PGM3 (Phosphoacetylglucosamine mutase), Homo sapiens (entries 1 to 233 of 934)

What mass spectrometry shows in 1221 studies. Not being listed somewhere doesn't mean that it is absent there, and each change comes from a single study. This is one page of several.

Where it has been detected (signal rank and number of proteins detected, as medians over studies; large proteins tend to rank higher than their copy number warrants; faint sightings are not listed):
AGS cells  #110 of 5300 (3 studies, 99 to 1400)
NCI-H929 cells  #410 of 8500 (1 study)
mesangial cells  #370 of 6800 (1 study)
iPSC-derived astrocytes (Homo sapiens with JC polyomavirus)  #410 of 7600 (1 study)
placenta barrier model  #410 of 7000 (1 study)
pancreatic stroma  #230 of 2000 (1 study)
osteoblasts  #440 of 7100 (1 study)
lentoid bodies  #490 of 8700 (1 study)
coronary artery smooth muscle cells  #340 of 3600 (2 studies, 310 to 360)
RERF-LC-KJ cells  #340 of 3300 (1 study)
KURAMOCHI cells  #420 of 5100 (1 study)
mesenchymal stem cells  #480 of 6300 (3 studies, 440 to 550)
testis  #460 of 5700 (1 study)
differentiated neural progenitor cells  #470 of 5900 (1 study)
HFFF-TERT fibroblasts  #520 of 6900 (2 studies, 500 to 530)
choroid plexus organoids  #500 of 6300 (1 study)
ES-2 cells  #440 of 4800 (1 study)
HFFF2 cells  #530 of 6700 (1 study)
kidney tubular epithelial cells  #620 of 9200 (1 study)
HFFF-TERT fibroblasts (Homo sapiens with Vaccinia virus)  #560 of 6900 (2 studies, 540 to 580)
Hs68 cells  #230 of 1200 (1 study)
retinal pigment epithelium  #600 of 7100 (1 study)
SaOS-2 cells  #590 of 7000 (1 study)
fibroblasts (Homo sapiens with human cytomegalovirus)  #600 of 6600 (1 study)
pancreas  #490 of 4500 (5 studies, 320 to 850)
cartilage chondrocytes  #410 of 3100 (1 study)
Tig120 fibroblasts  #440 of 3500 (1 study)
cancer-associated fibroblasts  #620 of 6700 (2 studies, 290 to 940)
CaOV3 cells  #540 of 5000 (1 study)
bone marrow mesenchymal stem cells  #490 of 4000 (3 studies, 370 to 580)
KM12L4a cells  #590 of 5600 (1 study)
SNU-423 cells  #640 of 6600 (1 study)
bone marrow stromal stem cells  #490 of 3700 (1 study)
VL-17A cells  #650 of 6100 (1 study)
HFFF2 cells (Homo sapiens with Human betaherpesvirus 5)  #690 of 6800 (1 study)
ovarian clear cell carcinoma cells  #650 of 6100 (1 study)
exocrine pancreas  #640 of 5800 (2 studies, 420 to 850)
pancreatic duct-like organoids  #600 of 5200 (2 studies, 460 to 740)
iPSC-derived endothelial cells  #690 of 6700 (1 study)
HK-2 cells (Homo sapiens with Severe acute respiratory syndrome coronavirus 2)  #570 of 4300 (1 study)
mammary epithelial and breast cancer cell lines  #580 of 4300 (1 study)
BJ-5ta cells  #720 of 6400 (1 study)
HFFF-TERT fibroblasts (Homo sapiens with Human betaherpesvirus 5)  #760 of 7000 (2 studies, 720 to 810)
HFFF-TERT fibroblasts (Homo sapiens with human cytomegalovirus)  #700 of 5800 (1 study)
SW1463 cells  #860 of 8600 (1 study)
prostate cancer organoids  #790 of 7100 (1 study)
fibroblasts (Homo sapiens with Murine respirovirus)  #810 of 7300 (1 study)
CHME3 cells  #580 of 3800 (1 study)
blood outgrowth endothelial cells  #880 of 8300 (1 study)
MRC-5 cells (Homo sapiens with Simian adenovirus Y25 with Severe acute respiratory syndrome coronavirus 2)  #750 of 5900 (1 study)
MRC-5 cells  #580 of 3500 (3 studies, 580 to 740)
pancreatic stellate cells  #510 of 2600 (2 studies, 400 to 610)
bronchial epithelial cells (Homo sapiens with Severe acute respiratory syndrome coronavirus 2)  #730 of 5400 (1 study)
liver spheroids  #610 of 3700 (2 studies, 430 to 790)
cancer cell lines  #840 of 6900 (2 studies, 530 to 1100)
HFF-1 cells (Homo sapiens with Monkeypox virus)  #560 of 3000 (1 study)
HUVEC  #790 of 6000 (7 studies, 500 to 1400)
SNU-C5 cells (Homo sapiens with Escherichia coli)  #970 of 9100 (1 study)
WI-38 cells  #510 of 2500 (1 study)
LM2 cells  #880 of 7400 (1 study)
IGROV1 cells  #740 of 5200 (1 study)
RMG-1 cells  #520 of 2500 (1 study)
foreskin fibroblasts  #570 of 3000 (3 studies, 410 to 1100)
liver endothelial cells  #970 of 8400 (1 study)
iPSC-derived myoblasts  #800 of 5700 (1 study)
bone marrow mesenchymal progenitor cells  #640 of 3500 (1 study)
HepAD38 cells  #720 of 4400 (1 study)
stem cell-derived cardiomyocyte aggregates  #690 of 4000 (1 study)
dental pulp stem cells  #730 of 4400 (1 study)
hTERT RPE-1 cells  #930 of 7100 (3 studies, 710 to 960)
prostate  #560 of 2500 (3 studies, 340 to 1200)
SNU-C5 cells  #990 of 8000 (1 study)
aortic endothelial cells  #870 of 6100 (2 studies, 720 to 1000)
skin fibroblasts  #700 of 3900 (10 studies, middle half 540 to 780)
QBI-293 cells  #930 of 7000 (1 study)
endothelial cells  #740 of 4300 (1 study)
bronchial epithelial cells (Homo sapiens with Severe acute respiratory syndrome-related coronavirus)  #830 of 5400 (1 study)
myoblasts (Homo sapiens with Zika virus)  #650 of 3300 (1 study)
brain endothelial cells  #1000 of 8500 (1 study)
RCC4 cells  #900 of 6300 (1 study)
skeletal muscle myotubes  #670 of 3400 (2 studies, 630 to 710)
articular chondrocytes  #980 of 7200 (1 study)
podocytes  #590 of 2700 (2 studies, 420 to 770)
stem cell-derived cerebral organoids  #860 of 5600 (1 study)
trophectoderm-like cells  #1100 of 8600 (1 study)
fibroblasts  #940 of 6800 (5 studies, 840 to 1800)
MD55A3 cells  #1000 of 7700 (1 study)
SK-OV-3 cells  #760 of 4400 (4 studies, 320 to 1300)
NCI-H1568 cells  #980 of 7200 (1 study)
HepG2 cells  #890 of 5800 (21 studies, middle half 720 to 1300)
cortical organoids  #820 of 4900 (4 studies, 650 to 1300)
cardiac fibroblasts  #670 of 3200 (2 studies, 520 to 820)
intestinal organoid monolayers (Homo sapiens with microbial community)  #940 of 6300 (1 study)
hepatic progenitor cells  #690 of 3400 (1 study)
THP-1 macrophages (Homo sapiens with Vaccinia virus)  #1000 of 7200 (1 study)
bone marrow stromal cells  #630 of 2800 (2 studies, 560 to 700)
cardiac endothelial cells  #1100 of 8400 (1 study)
embryoid bodies  #1000 of 7200 (1 study)
SK-N-SH cells (Homo sapiens with Severe acute respiratory syndrome coronavirus 2)  #830 of 4600 (1 study)
lung endothelial cells  #1100 of 8500 (1 study)
valve interstitial cells  #1100 of 7600 (1 study)
SK-MEL-28 cells  #1300 of 11000 (1 study)
glioma stem cells  #900 of 5300 (2 studies, 630 to 1200)
pleura  #930 of 5500 (1 study)
SKOV3-IP1 cells  #990 of 6300 (1 study)
SNU-387 cells  #1000 of 6300 (2 studies, 680 to 1300)
JJN-3 cells  #1200 of 8400 (1 study)
kidney endothelial cells  #1200 of 8500 (1 study)
dermal lymphatic endothelial cells  #870 of 4600 (1 study)
NIH:OVCAR-3 cells  #900 of 4900 (1 study)
HFF-1 cells (Homo sapiens with Human betaherpesvirus 5)  #920 of 5100 (1 study)
Flp-In 293 cells  #1100 of 7700 (1 study)
AC16 cells (Homo sapiens with Severe acute respiratory syndrome coronavirus 2)  #860 of 4400 (1 study)
dermal fibroblasts  #960 of 5300 (10 studies, middle half 560 to 1400)
glioblastoma cells  #930 of 5000 (6 studies, 780 to 1300)
synovial membrane  #1100 of 7000 (1 study)
BLM cells  #1200 of 7700 (1 study)
MEL202 R625G-DEG cells  #1200 of 7900 (1 study)
HEK293 Flp-In cells  #1200 of 8400 (1 study)
WM239A cells  #1100 of 7200 (1 study)
Caco-2 cells  #930 of 4900 (6 studies, 340 to 1300)
iPSC-derived cardiomyocytes  #1000 of 6000 (7 studies, 540 to 2500)
VCaP cells  #1100 of 6300 (2 studies, 1000 to 1100)
osteosarcoma cells  #1100 of 7100 (1 study)
NCI-H2030 cells  #1000 of 5600 (2 studies, 640 to 1400)
BT-549 cells  #1000 of 5900 (4 studies, 710 to 1300)
cytotrophoblast progenitor cells  #730 of 2900 (1 study)
CA1 region of hippocampus  #990 of 5300 (1 study)
OKF6/TERT1 cells  #880 of 4100 (1 study)
endothelial colony forming cells  #1200 of 8300 (1 study)
BJ fibroblasts  #680 of 2500 (1 study)
giant cell tumor of bone cells  #1100 of 7000 (1 study)
HPNE cells  #970 of 4900 (1 study)
OVCAR-8 cells  #1100 of 6000 (3 studies, 1000 to 1100)
MCF7-TR cells  #500 of 1300 (1 study)
bronchial epithelial cells  #850 of 3700 (3 studies, 840 to 2200)
D283 Med cells  #1400 of 9600 (1 study)
H460 cells  #1100 of 6500 (1 study)
Caco-2 cells (Homo sapiens with Severe acute respiratory syndrome coronavirus 2)  #1000 of 5100 (4 studies, 790 to 1400)
cholangiocytes  #1200 of 7500 (1 study)
primary hepatocytes  #980 of 4900 (3 studies, 890 to 1000)
telencephalic organoids  #1100 of 5900 (1 study)
RPE1 cells  #870 of 3800 (4 studies, 770 to 1000)
luminal progenitor cells  #1100 of 5800 (1 study)
iPSC-derived neuronal cells  #1200 of 7600 (1 study)
endometrial stromal cells  #510 of 1300 (1 study)
Huh7 cells (Homo sapiens with Severe acute respiratory syndrome coronavirus 2)  #1100 of 5900 (2 studies, 830 to 1400)
SCaBER cells  #1100 of 5400 (1 study)
NCI-H660 cells  #1400 of 9500 (1 study)
HEK293A cells  #950 of 4400 (1 study)
cultured breast cell line  #1200 of 6900 (1 study)
hepatocyte-like cells  #840 of 3300 (1 study)
oocytes  #640 of 1900 (1 study)
hepatocyte spheroids  #830 of 3200 (3 studies, 530 to 840)
midbrain organoids  #970 of 4400 (2 studies, 760 to 1200)
GSC456 glioblastoma stem cells  #1200 of 7000 (1 study)
HFF-1 cells  #1000 of 4700 (4 studies, 620 to 1100)
iPSC-derived midbrain progenitor cells  #1200 of 6700 (1 study)
pancreatic islets  #1000 of 4700 (3 studies, 360 to 1100)
gingival fibroblasts (Homo sapiens with Human alphaherpesvirus 1)  #1100 of 5200 (1 study)
thyroid  #650 of 1900 (1 study)
trophoblast stem cells  #1100 of 5200 (2 studies, 1000 to 1100)
U251 cells  #1100 of 5400 (3 studies, 950 to 1800)
COR-L24 cells  #1400 of 8500 (1 study)
GAMG cells  #1200 of 7000 (2 studies, 1100 to 1400)
limbal epithelial stem cells  #960 of 4100 (1 study)
SW1990 cells  #1300 of 7000 (1 study)
2-cell embryo  #1200 of 6100 (1 study)
N/TERT keratinocytes  #1000 of 4700 (1 study)
LGG275 astrocytoma cells  #1100 of 5300 (1 study)
OECM-1 cells  #1200 of 6700 (1 study)
LS180 cells  #1600 of 11000 (1 study)
ARPE-19 cells  #1200 of 6600 (2 studies, 1100 to 1400)
HEK293 cells  #1200 of 6000 (47 studies, middle half 1000 to 1500)
meibomian gland carcinoma cells  #940 of 3800 (1 study)
stem cell-derived islets  #1100 of 4700 (1 study)
HCCLM3 cells  #1200 of 5800 (1 study)
NCI-H1975 cells  #1100 of 5500 (2 studies, 1100 to 1200)
Huh7 cells  #1300 of 6500 (14 studies, middle half 640 to 1500)
RKO cells  #1200 of 5600 (8 studies, middle half 1100 to 1200)
brainstem  #990 of 4000 (1 study)
Hs 578T cells  #1200 of 5600 (2 studies, 1000 to 1300)
pericytes  #1300 of 6500 (1 study)
NCI-H838 cells  #880 of 3100 (1 study)
umbilical vein endothelial cells  #1000 of 4100 (6 studies, 710 to 1600)
Hep3B2.1-7 cells  #1300 of 6600 (1 study)
brain  #1100 of 4700 (5 studies, 450 to 2300)
Ishikawa cells  #1200 of 5400 (2 studies, 1100 to 1200)
myoblasts  #820 of 2700 (2 studies, 580 to 1100)
MCF7 and T47D cells  #1400 of 7400 (1 study)
nasal mucosa  #1000 of 4000 (1 study)
A549-hACE2 cells  #1300 of 6700 (1 study)
cerebral organoids  #1200 of 6100 (7 studies, 880 to 1900)
BT-474 cells  #1200 of 5800 (4 studies, 890 to 1800)
A549-hACE2 cells (Homo sapiens with Severe acute respiratory syndrome coronavirus 2)  #1300 of 6700 (1 study)
tumor pericytes  #1200 of 5600 (1 study)
AC16 cells  #1300 of 6500 (2 studies, 710 to 1900)
CHP-212 cells  #700 of 1900 (1 study)
A-498 cells  #1200 of 5300 (2 studies, 800 to 1600)
adipose-derived stem cells  #900 of 3100 (1 study)
iPSC-derived midbrain dopaminergic neurons  #1300 of 6800 (2 studies, 980 to 1700)
MelJuSo cells  #1300 of 6700 (1 study)
tumor  #1300 of 6200 (1 study)
Huh7 cells (Homo sapiens with SARS coronavirus)  #1300 of 6500 (1 study)
keratinocytes  #1000 of 4100 (6 studies, 790 to 2800)
sperm  #940 of 3300 (8 studies, middle half 620 to 1300)
lung microvascular endothelial cells  #1100 of 4600 (1 study)
H9 embryonic stem cells  #1100 of 4600 (1 study)
HMEC-1 cells  #950 of 3300 (1 study)
olfactory bulb  #910 of 3000 (2 studies, 880 to 940)
SGBS preadipocytes  #840 of 2600 (1 study)
Ewing sarcoma xenograft tumors (Homo sapiens with Mus musculus)  #1200 of 5600 (1 study)
PC-3 cells  #1300 of 5800 (10 studies, middle half 1000 to 1500)
HLE-B3 cells  #1100 of 4600 (1 study)
SU-DIPGXIII cells  #850 of 2600 (1 study)
bone marrow mesenchymal stromal cells  #1200 of 4800 (2 studies, 730 to 1600)
testicular peritubular cells  #840 of 2600 (2 studies, 610 to 1100)
ovarian tumor  #1400 of 7300 (3 studies, 1200 to 2100)
PNT1A cells  #1200 of 5300 (1 study)
DAOY cells  #1300 of 5900 (2 studies, 820 to 1800)
menstrual blood-derived mesenchymal stem cells  #600 of 1300 (1 study)
EGI-1 cells  #1300 of 5800 (1 study)
IMR-90 cells  #1500 of 7500 (1 study)
urothelial cells  #1500 of 7500 (1 study)
transplanted colon organoids  #1200 of 4700 (1 study)
MDA-MB-415 cells  #1100 of 4000 (1 study)
pericytes (Homo sapiens with Severe acute respiratory syndrome coronavirus 2)  #1400 of 6500 (1 study)
coronary artery endothelial cells  #1100 of 3900 (4 studies, 750 to 1500)
renal proximal tubular epithelial cells (Homo sapiens with BK polyomavirus)  #1500 of 7500 (1 study)
SH-SY5Y cells  #1400 of 7100 (15 studies, middle half 1300 to 1800)
intestinal epithelial cell monolayers  #1300 of 5500 (1 study)
induced pluripotent stem cells  #1500 of 7200 (19 studies, middle half 1200 to 1800)
urothelial cells (Homo sapiens with BK polyomavirus)  #1500 of 7500 (1 study)